**Uncharacterized transporter ESBP6 (ESBP6) in Saccharomyces cerevisiae [P53918]**

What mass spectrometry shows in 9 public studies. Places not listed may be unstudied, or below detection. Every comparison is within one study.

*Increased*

- Saccharomyces cerevisiae P1 strain colonies grown 4 days on GMA medium | whi2 deletion vs wild type | 1.8× (n=3)
- Saccharomyces cerevisiae BY4741 cells | 2 h glycerol at 37°C vs glucose, wild type | 2.1× (n=4)
- whole cells of Saccharomyces cerevisiae strain BY4741 | oleate vs glucose as carbon source | 3.4× (n=4)

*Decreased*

- whole-cell extract of alpha-factor G1-arrested Saccharomyces cerevisiae cells | Zeocin vs untreated, in wild-type cells | 1.4× (n=3)
- Saccharomyces cerevisiae cells | 2 h recovery vs YPE growth, wild type | 3× (n=3)

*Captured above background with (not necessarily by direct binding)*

- anti-GFP pull-downs from Saccharomyces cerevisiae cells expressing GFP or GFP-Sgt1 | GFP-Sgt1 pull-down vs GFP alone, after heat shock at 42 °C for 30 min | 2× (n=4)

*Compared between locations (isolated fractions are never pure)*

- Saccharomyces cerevisiae cells expressing Elo3 bait grown in SCD complete medium | Elo3-isolated ER membranes vs whole cell lysate | 14× higher (n=3)
- Saccharomyces cerevisiae cells expressing Rtn1 bait grown in SCD complete medium | Rtn1-isolated ER membranes vs whole cell lysate | 13× higher (n=3)

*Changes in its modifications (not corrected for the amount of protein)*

- S637 phosphorylation (P53918): Saccharomyces cerevisiae cells grown in SD medium | 8 days of starvation vs exponential growth, both untreated | quantified only in day 8 untreated (n=3)
- T67 phosphorylation (P53918): Saccharomyces cerevisiae cells grown in synthetic dextrose complete medium | rapamycin for 1 h vs untreated, in npr1 deletion cells | 1.7× higher (n=3)